# Methyltransferase type 11 domain-containing protein (PA5459) in Pseudomonas aeruginosa [Q9HTB1]

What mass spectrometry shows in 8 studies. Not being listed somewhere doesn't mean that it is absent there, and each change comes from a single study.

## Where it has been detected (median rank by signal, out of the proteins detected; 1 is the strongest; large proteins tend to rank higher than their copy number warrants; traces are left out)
cultured cells  #1700 of 3300 (7 studies, 1200 to 1900)
cultured cells (Pseudomonas aeruginosa with Pseudomonas phage phiKZ)  #1700 of 3300 (1 study)
cultured cells (Pseudomonas aeruginosa with Pseudomonas phage WCHPA-P1)  #1900 of 3400 (1 study)

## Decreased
Pseudomonas aeruginosa clinical isolate LESB58 grown in cation-adjusted Mueller-Hinton broth | carbenicillin (4 h) vs untreated 4 h control | 1.7x (n=4)
Pseudomonas aeruginosa cultured in LB medium to early stationary phase | oxaborole-resistant mutant 5 vs wild type | 1.9x (n=4)
Pseudomonas aeruginosa cultured in LB medium to early stationary phase | oxaborole-resistant mutant 11 vs wild type | 3.1x (n=4)